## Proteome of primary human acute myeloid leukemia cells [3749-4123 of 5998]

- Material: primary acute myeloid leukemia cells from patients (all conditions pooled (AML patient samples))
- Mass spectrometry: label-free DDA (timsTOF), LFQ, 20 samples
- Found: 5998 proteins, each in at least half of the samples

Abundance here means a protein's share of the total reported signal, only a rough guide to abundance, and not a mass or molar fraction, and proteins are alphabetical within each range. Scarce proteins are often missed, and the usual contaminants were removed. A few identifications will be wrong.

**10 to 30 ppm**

| gene name | protein name |
| --- | --- |
| AAMP | Angio-associated migratory cell protein |
| ACOT7 | Cytosolic acyl coenzyme A thioester hydrolase |
| ACP6 | Lysophosphatidic acid phosphatase type 6 |
| ACTR10 | Actin-related protein 10 |
| ACTR8 | Actin-related protein 8 |
| ADARB1 | Double-stranded RNA-specific editase 1 |
| AGAP2 | Arf-GAP with GTPase, ANK repeat and PH domain-containing protein 2 |
| AK4 | Adenylate kinase 4, mitochondrial |
| AKT1 | RAC-alpha serine/threonine-protein kinase |
| ALCAM | CD166 antigen |
| ALG10B/ALG10 | Dol-P-Glc:Glc(2)Man(9)GlcNAc(2)-PP-Dol alpha-1,2-glucosyltransferase |
| ALG11 | GDP-Man:Man(3)GlcNAc(2)-PP-Dol alpha-1,2-mannosyltransferase |
| ANAPC1 | Anaphase-promoting complex subunit 1 |
| ANAPC7 | Anaphase-promoting complex subunit 7 |
| APOA2 | Apolipoprotein A-II |
| AQP1 | Aquaporin-1 |
| ARAF | Serine/threonine-protein kinase A-Raf |
| ARFGEF2 | Brefeldin A-inhibited guanine nucleotide-exchange protein 2 |
| ARID4B | AT-rich interactive domain-containing protein 4B |
| ARMC6 | Armadillo repeat-containing protein 6 |
| ASCC3 | Activating signal cointegrator 1 complex subunit 3 |
| ATAD2B | ATPase family AAA domain-containing protein 2B |
| ATM | Serine-protein kinase ATM |
| ATP11B | Phospholipid-transporting ATPase IF |
| AUH | Methylglutaconyl-CoA hydratase, mitochondrial |
| BANP | Protein BANP |
| BCL2 | Apoptosis regulator Bcl-2 |
| BECN1 | Beclin-1 |
| BMI1 | Polycomb complex protein BMI-1 |
| BORCS8 | BLOC-1-related complex subunit 8 |
| BPHL | Serine hydrolase BPHL |
| BRAT1 | Integrator complex assembly factor BRAT1 |
| BTAF1 | TATA-binding protein-associated factor 172 |
| BZW2 | eIF5-mimic protein 1 |
| CALD1 | Caldesmon |
| CASP6 | Caspase-6 |
| CASP8 | Caspase-8 |
| CASS4 | Cas scaffolding protein family member 4 |
| CCDC127 | Coiled-coil domain-containing protein 127 |
| CCDC88C | Protein Daple |
| CCNL1 | Cyclin-L1 |
| CCZ1/CCZ1B | Vacuolar fusion protein CCZ1 homolog |
| CD2AP | CD2-associated protein |
| CDK19/CDK8 | Cyclin-dependent kinase 19 |
| CDK5 | Cyclin-dependent kinase 5 |
| CDK7 | Cyclin-dependent kinase 7 |
| CDK9 | Cyclin-dependent kinase 9 |
| CDKAL1 | Threonylcarbamoyladenosine tRNA methylthiotransferase |
| CENPU | Centromere protein U |
| CEP128 | Centrosomal protein of 128 kDa |
| CEP135 | Centrosomal protein of 135 kDa |
| CFAP20 | Cilia- and flagella-associated protein 20 |
| CHRAC1 | Chromatin accessibility complex protein 1 |
| CIZ1 | Cip1-interacting zinc finger protein |
| CLEC3B | Tetranectin |
| CMC2 | COX assembly mitochondrial protein 2 homolog |
| CMTM7 | CKLF-like MARVEL transmembrane domain-containing protein 7 |
| CNOT10 | CCR4-NOT transcription complex subunit 10 |
| CNOT6L | CCR4-NOT transcription complex subunit 6-like |
| CNRIP1 | CB1 cannabinoid receptor-interacting protein 1 |
| COA7 | Cytochrome c oxidase assembly factor 7 |
| COL6A3 | Collagen alpha-3(VI) chain |
| COMMD4 | COMM domain-containing protein 4 |
| COMMD5 | COMM domain-containing protein 5 |
| CPQ | Carboxypeptidase Q |
| CRTAP | Cartilage-associated protein |
| CSTF2T | Cleavage stimulation factor subunit 2 tau variant |
| CTNNA1 | Catenin alpha-1 |
| CYFIP2 | Cytoplasmic FMR1-interacting protein 2 |
| CYRIA | CYFIP-related Rac1 interactor A |
| DCAF1 | DDB1- and CUL4-associated factor 1 |
| DCTN3 | Dynactin subunit 3 |
| DCTN4 | Dynactin subunit 4 |
| DCTN6 | Dynactin subunit 6 |
| DDX31 | ATP-dependent DNA helicase DDX31 |
| DHRSX | Polyprenol dehydrogenase |
| DHTKD1 | 2-oxoadipate dehydrogenase complex component E1 |
| DHX37 | Probable ATP-dependent RNA helicase DHX37 |
| DHX8 | ATP-dependent RNA helicase DHX8 |
| DMAC1 | Distal membrane-arm assembly complex protein 1 |
| DNAJA4 | DnaJ homolog subfamily A member 4 |
| DPY19L1 | Protein C-mannosyl-transferase DPY19L1 |
| DTX3L | E3 ubiquitin-protein ligase DTX3L |
| DYRK1A | Dual specificity tyrosine-phosphorylation-regulated kinase 1A |
| EBAG9 | Receptor-binding cancer antigen expressed on SiSo cells |
| EFL1 | Elongation factor-like GTPase 1 |
| EHBP1L1 | EH domain-binding protein 1-like protein 1 |
| EHD3 | EH domain-containing protein 3 |
| EIF2AK2 | Interferon-induced, double-stranded RNA-activated protein kinase |
| EIF2B3 | Translation initiation factor eIF2B subunit gamma |
| EIF2B4 | Translation initiation factor eIF2B subunit delta |
| EIF2B5 | Translation initiation factor eIF2B subunit epsilon |
| ELL | RNA polymerase II elongation factor ELL |
| EMILIN1 | EMILIN-1 |
| ENG | Endoglin |
| ENGASE | Cytosolic endo-beta-N-acetylglucosaminidase |
| ENOPH1 | Enolase-phosphatase E1 |
| EPB41L2 | Band 4.1-like protein 2 |
| EPN1 | Epsin-1 |
| ERCC3 | General transcription and DNA repair factor IIH helicase/translocase subunit XPB |
| EVL | Ena/VASP-like protein |
| EXOC3 | Exocyst complex component 3 |
| EXOG | Nuclease EXOG, mitochondrial |
| EZH2 | Histone-lysine N-methyltransferase EZH2 |
| FAM20B | Glycosaminoglycan xylosylkinase |
| FAM91A1 | Protein FAM91A1 |
| FBN1 | Fibrillin-1 |
| FBXL20 | F-box/LRR-repeat protein 20 |
| FBXO38 | F-box only protein 38 |
| FCF1 | rRNA-processing protein FCF1 homolog |
| FDX2 | Ferredoxin-2, mitochondrial |
| FLAD1 | FAD synthase |
| FLCN | Folliculin |
| FOXK1 | Forkhead box protein K1 |
| FTO | Alpha-ketoglutarate-dependent dioxygenase FTO |
| FUCA2 | Plasma alpha-L-fucosidase |
| GALT | Galactose-1-phosphate uridylyltransferase |
| GAPVD1 | GTPase-activating protein and VPS9 domain-containing protein 1 |
| GATA1 | Erythroid transcription factor |
| GATC | Glutamyl-tRNA(Gln) amidotransferase subunit C, mitochondrial |
| GCLM | Glutamate--cysteine ligase regulatory subunit |
| GDE1 | Glycerophosphodiester phosphodiesterase 1 |
| GEMIN4 | Gem-associated protein 4 |
| GET4 | Golgi to ER traffic protein 4 homolog |
| GGA1 | ADP-ribosylation factor-binding protein GGA1 |
| GIMAP5 | GTPase IMAP family member 5 |
| GMDS | GDP-mannose 4,6 dehydratase |
| GMEB2 | Glucocorticoid modulatory element-binding protein 2 |
| GNG7 | Guanine nucleotide-binding protein G(I)/G(S)/G(O) subunit gamma-7 |
| GNPDA1 | Glucosamine-6-phosphate deaminase 1 |
| GOLGA4 | Golgin subfamily A member 4 |
| GOPC | Golgi-associated PDZ and coiled-coil motif-containing protein |
| GP1BA | Platelet glycoprotein Ib alpha chain |
| GPALPP1 | GPALPP motifs-containing protein 1 |
| GPAT3 | Glycerol-3-phosphate acyltransferase 3 |
| GPX7 | Glutathione peroxidase 7 |
| GRK6 | G protein-coupled receptor kinase 6 |
| GZMH | Granzyme H |
| HDDC3 | Guanosine-3',5'-bis(diphosphate) 3'-pyrophosphohydrolase MESH1 |
| HEATR5B | HEAT repeat-containing protein 5B |
| HIGD1A | HIG1 domain family member 1A, mitochondrial |
| HMBOX1 | Homeobox-containing protein 1 |
| HMGXB4 | HMG domain-containing protein 4 |
| HNRNPLL | Heterogeneous nuclear ribonucleoprotein L-like |
| IDE | Insulin-degrading enzyme |
| IFIH1 | Interferon-induced helicase C domain-containing protein 1 |
| IGLL1 | Immunoglobulin lambda-like polypeptide 1 |
| INPP5B | Type II inositol 1,4,5-trisphosphate 5-phosphatase |
| INPPL1 | Phosphatidylinositol 3,4,5-trisphosphate 5-phosphatase 2 |
| INTS10 | Integrator complex subunit 10 |
| INTS9 | Integrator complex subunit 9 |
| IPO8 | Importin-8 |
| IRF2BP1 | Interferon regulatory factor 2-binding protein 1 |
| IRF5 | Interferon regulatory factor 5 |
| ISYNA1 | Inositol-3-phosphate synthase 1 |
| JAK1 | Tyrosine-protein kinase JAK1 |
| KAT8 | Histone acetyltransferase KAT8 |
| KDM5A | Lysine-specific demethylase 5A |
| KMT2B | Histone-lysine N-methyltransferase 2B |
| KXD1 | KxDL motif-containing protein 1 |
| LARP4B | La-related protein 4B |
| LAT2 | Linker for activation of T-cells family member 2 |
| LIG1 | DNA ligase 1 |
| LRRC41 | Leucine-rich repeat-containing protein 41 |
| LRRC8C | Volume-regulated anion channel subunit LRRC8C |
| LSM1 | U6 snRNA-associated Sm-like protein LSm1 |
| LTBP1 | Latent-transforming growth factor beta-binding protein 1 |
| LYPLA2 | Acyl-protein thioesterase 2 |
| LYST | Lysosomal-trafficking regulator |
| LZIC | Protein LZIC |
| MALSU1 | Mitochondrial assembly of ribosomal large subunit protein 1 |
| MAP7D1 | MAP7 domain-containing protein 1 |
| MAPK3 | Mitogen-activated protein kinase 3 |
| MAPKAPK2 | MAP kinase-activated protein kinase 2 |
| MARK2 | Serine/threonine-protein kinase MARK2 |
| MAZ | Myc-associated zinc finger protein |
| MCEE | Methylmalonyl-CoA epimerase, mitochondrial |
| MDM1 | Nuclear protein MDM1 |
| MED12 | Mediator of RNA polymerase II transcription subunit 12 |
| MED16 | Mediator of RNA polymerase II transcription subunit 16 |
| MEF2D | Myocyte-specific enhancer factor 2D |
| MEMO1 | Protein MEMO1 |
| MEN1 | Menin |
| MEPCE | 7SK snRNA methylphosphate capping enzyme |
| METTL13 | eEF1A lysine and N-terminal methyltransferase |
| METTL17 | Ribosome assembly protein METTL17, mitochondrial |
| MGMT | Methylated-DNA--protein-cysteine methyltransferase |
| MIF4GD | MIF4G domain-containing protein |
| MIPEP | Mitochondrial intermediate peptidase |
| MLST8 | Target of rapamycin complex subunit LST8 |
| MMRN1 | Multimerin-1 |
| MMS19 | MMS19 nucleotide excision repair protein homolog |
| MRM2 | rRNA methyltransferase 2, mitochondrial |
| MRPL2 | Large ribosomal subunit protein uL2m |
| MRPL35 | Large ribosomal subunit protein bL35m |
| MRPL55 | Large ribosomal subunit protein mL55 |
| MRPS24 | Small ribosomal subunit protein uS3m |
| MRPS6 | Small ribosomal subunit protein bS6m |
| MSL1 | Male-specific lethal 1 homolog |
| MTARC1 | Mitochondrial amidoxime-reducing component 1 |
| MTFR1L | Mitochondrial fission regulator 1-like |
| MX2 | Interferon-induced GTP-binding protein Mx2 |
| NACC1 | Nucleus accumbens-associated protein 1 |
| NAGLU | Alpha-N-acetylglucosaminidase |
| NCAPD2 | Condensin complex subunit 1 |
| NCKAP5L | Nck-associated protein 5-like |
| NCOA2 | Nuclear receptor coactivator 2 |
| NDUFAF7 | Protein arginine methyltransferase NDUFAF7, mitochondrial |
| NGLY1 | Peptide-N(4)-(N-acetyl-beta-glucosaminyl)asparagine amidase |
| NIN | Ninein |
| NKAP | NF-kappa-B-activating protein |
| NKRF | NF-kappa-B-repressing factor |
| NOM1 | Nucleolar MIF4G domain-containing protein 1 |
| NOP16 | Nucleolar protein 16 |
| NOSIP | Nitric oxide synthase-interacting protein |
| NPC1 | NPC intracellular cholesterol transporter 1 |
| NPEPL1 | Probable aminopeptidase NPEPL1 |
| NRAS | GTPase NRas |
| NSL1 | Kinetochore-associated protein NSL1 homolog |
| NT5C3A | Cytosolic 5'-nucleotidase 3A |
| NTHL1 | Endonuclease III-like protein 1 |
| NVL | Nuclear valosin-containing protein-like |
| NXT1 | NTF2-related export protein 1 |
| OAS3 | 2'-5'-oligoadenylate synthase 3 |
| ORC2 | Origin recognition complex subunit 2 |
| OSBPL11 | Oxysterol-binding protein-related protein 11 |
| OXLD1 | Oxidoreductase-like domain-containing protein 1 |
| OXR1 | Oxidation resistance protein 1 |
| P2RX1 | P2X purinoceptor 1 |
| PANK4 | 4'-phosphopantetheine phosphatase |
| PARP10 | Protein mono-ADP-ribosyltransferase PARP10 |
| PARS2 | Probable proline--tRNA ligase, mitochondrial |
| PDLIM7 | PDZ and LIM domain protein 7 |
| PELO | Protein pelota homolog |
| PGP | Glycerol-3-phosphate phosphatase |
| PHRF1 | PHD and RING finger domain-containing protein 1 |
| PIGN | GPI ethanolamine phosphate transferase 1 |
| PIH1D1 | PIH1 domain-containing protein 1 |
| PIK3CG | Phosphatidylinositol 4,5-bisphosphate 3-kinase catalytic subunit gamma isoform |
| PIP4K2C | Phosphatidylinositol 5-phosphate 4-kinase type-2 gamma |
| PLBD1 | Phospholipase B-like 1 |
| PLG | Plasminogen |
| PLXDC2 | Plexin domain-containing protein 2 |
| PMF1 | Polyamine-modulated factor 1 |
| PMVK | Phosphomevalonate kinase |
| POM121C/POM121 | Nuclear envelope pore membrane protein POM 121C |
| POP1 | Ribonucleases P/MRP protein subunit POP1 |
| PPFIA1 | Liprin-alpha-1 |
| PPFIBP1 | Liprin-beta-1 |
| PPIL2 | RING-type E3 ubiquitin-protein ligase PPIL2 |
| PPP1R2/PPP1R2B | Protein phosphatase inhibitor 2 |
| PPP1R21 | Protein phosphatase 1 regulatory subunit 21 |
| PPP4R1 | Serine/threonine-protein phosphatase 4 regulatory subunit 1 |
| PRAF2 | PRA1 family protein 2 |
| PRKAB1 | 5'-AMP-activated protein kinase subunit beta-1 |
| PRKACA | cAMP-dependent protein kinase catalytic subunit alpha |
| PRKAG1 | 5'-AMP-activated protein kinase subunit gamma-1 |
| PTPN18 | Tyrosine-protein phosphatase non-receptor type 18 |
| PUM2 | Pumilio homolog 2 |
| PUS7 | Pseudouridylate synthase 7 homolog |
| QRSL1 | Glutamyl-tRNA(Gln) amidotransferase subunit A, mitochondrial |
| RAB11FIP3 | Rab11 family-interacting protein 3 |
| RAB34 | Ras-related protein Rab-34 |
| RABL6 | Rab-like protein 6 |
| RARS2 | Probable arginine--tRNA ligase, mitochondrial |
| RBBP6 | E3 ubiquitin-protein ligase RBBP6 |
| RBM19 | Probable RNA-binding protein 19 |
| RBM27 | RNA-binding protein 27 |
| RBM4B/RBM4 | RNA-binding protein 4B |
| RDH13 | Retinol dehydrogenase 13 |
| RGS14 | Regulator of G-protein signaling 14 |
| RGS19 | Regulator of G-protein signaling 19 |
| RIC8A | Chaperone Ric-8A |
| RMND1 | Required for meiotic nuclear division protein 1 homolog |
| RNF170 | E3 ubiquitin-protein ligase RNF170 |
| RNF7 | RING-box protein 2 |
| RPF1 | Ribosome production factor 1 |
| RPP38 | Ribonuclease P protein subunit p38 |
| RPS29 | Small ribosomal subunit protein uS14 |
| RPS6KB1 | Ribosomal protein S6 kinase beta-1 |
| RPTOR | Regulatory-associated protein of mTOR |
| RRAS | Ras-related protein R-Ras |
| RSRC1 | Serine/Arginine-related protein 53 |
| RTCA | RNA 3'-terminal phosphate cyclase |
| SAP130 | Histone deacetylase complex subunit SAP130 |
| SAR1B | Small COPII coat GTPase SAR1B |
| SATB1 | DNA-binding protein SATB1 |
| SCRIB | Protein scribble homolog |
| SELENOT | Thioredoxin reductase-like selenoprotein T |
| SERINC1 | Serine incorporator 1 |
| SERPINA3 | Alpha-1-antichymotrypsin |
| SFT2D2 | Vesicle transport protein SFT2B |
| SGF29 | SAGA-associated factor 29 |
| SH3GLB2 | Endophilin-B2 |
| SHMT1 | Serine hydroxymethyltransferase, cytosolic |
| SIGLEC7 | Sialic acid-binding Ig-like lectin 7 |
| SIRT2 | NAD-dependent protein deacetylase sirtuin-2 |
| SIRT6 | NAD-dependent protein deacylase sirtuin-6 |
| SLC4A3 | Anion exchange protein 3 |
| SLC7A5 | Large neutral amino acids transporter small subunit 1 |
| SLMAP | Sarcolemmal membrane-associated protein |
| SMARCAL1 | SWI/SNF-related matrix-associated actin-dependent regulator of chromatin subfamily A-like protein 1 |
| SNX12 | Sorting nexin-12 |
| SPATA20 | Spermatogenesis-associated protein 20 |
| SPNS3 | Protein spinster homolog 3 |
| SRFBP1 | Serum response factor-binding protein 1 |
| STK11IP | Serine/threonine-protein kinase 11-interacting protein |
| STRIP1 | Striatin-interacting protein 1 |
| STX17 | Syntaxin-17 |
| STX6 | Syntaxin-6 |
| STXBP5 | Syntaxin-binding protein 5 |
| SUGP1 | SURP and G-patch domain-containing protein 1 |
| SUMF1 | Formylglycine-generating enzyme |
| SUPT20H | Transcription factor SPT20 homolog |
| SUPT7L | STAGA complex 65 subunit gamma |
| SVIL | Supervillin |
| TADA3 | Transcriptional adapter 3 |
| TAF2 | Transcription initiation factor TFIID subunit 2 |
| TAF5 | Transcription initiation factor TFIID subunit 5 |
| TAF9B | Transcription initiation factor TFIID subunit 9B |
| TAOK1 | Serine/threonine-protein kinase TAO1 |
| TBC1D2B | TBC1 domain family member 2B |
| TDP1 | Tyrosyl-DNA phosphodiesterase 1 |
| TESC | Calcineurin B homologous protein 3 |
| TFEB | Transcription factor EB |
| TGM2 | Protein-glutamine gamma-glutamyltransferase 2 |
| THEM4 | Acyl-coenzyme A thioesterase THEM4 |
| THTPA | Thiamine-triphosphatase |
| TIA1 | Cytotoxic granule associated RNA binding protein TIA1 |
| TIMM21 | Mitochondrial import inner membrane translocase subunit Tim21 |
| TM9SF1 | Transmembrane 9 superfamily member 1 |
| TMA16 | Translation machinery-associated protein 16 |
| TMEM201 | Transmembrane protein 201 |
| TMEM222 | Transmembrane protein 222 |
| TMEM70 | Transmembrane protein 70, mitochondrial |
| TMEM87B | Transmembrane protein 87B |
| TMUB2 | Transmembrane and ubiquitin-like domain-containing protein 2 |
| TNPO2 | Transportin-2 |
| TRADD | Tumor necrosis factor receptor type 1-associated DEATH domain protein |
| TRAPPC2B/TRAPPC2 | Trafficking protein particle complex subunit 2B |
| TRAPPC8 | Trafficking protein particle complex subunit 8 |
| TRAPPC9 | Trafficking protein particle complex subunit 9 |
| TRIM21 | E3 ubiquitin-protein ligase TRIM21 |
| TRIM24 | Transcription intermediary factor 1-alpha |
| TRIP4 | Activating signal cointegrator 1 |
| TSSC4 | U5 small nuclear ribonucleoprotein TSSC4 |
| UBE4A | Ubiquitin conjugation factor E4 A |
| UBR7 | Putative E3 ubiquitin-protein ligase UBR7 |
| UHRF2 | E3 ubiquitin-protein ligase UHRF2 |
| ULK1 | Serine/threonine-protein kinase ULK1 |
| UNG | Uracil-DNA glycosylase |
| URB2 | Unhealthy ribosome biogenesis protein 2 homolog |
| UTP11 | Probable U3 small nucleolar RNA-associated protein 11 |
| VARS2 | Valine--tRNA ligase, mitochondrial |
| VCPIP1 | Deubiquitinating protein VCPIP1 |
| VNN1 | Pantetheinase |
| VPS13A | Intermembrane lipid transfer protein VPS13A |
| VPS45 | Vacuolar protein sorting-associated protein 45 |
| VPS51 | Vacuolar protein sorting-associated protein 51 homolog |
| VPS72 | Vacuolar protein sorting-associated protein 72 homolog |
| WASHC3 | WASH complex subunit 3 |
| WDR11 | WD repeat-containing protein 11 |
| WDR44 | WD repeat-containing protein 44 |
| WDR89 | WD repeat-containing protein 89 |
| WNK1 | Serine/threonine-protein kinase WNK1 |
| XPO4 | Exportin-4 |
| XPO5 | Exportin-5 |
| ZC3H15 | Zinc finger CCCH domain-containing protein 15 |
| ZFC3H1 | Zinc finger C3H1 domain-containing protein |
| ZFX | Zinc finger X-chromosomal protein |
| ZNF512B | Zinc finger protein 512B |
| ZNF830 | Zinc finger protein 830 |
| ZNFX1 | NFX1-type zinc finger-containing protein 1 |
| ZNRD2 | Protein ZNRD2 |
| ZZEF1 | Zinc finger ZZ-type and EF-hand domain-containing protein 1 |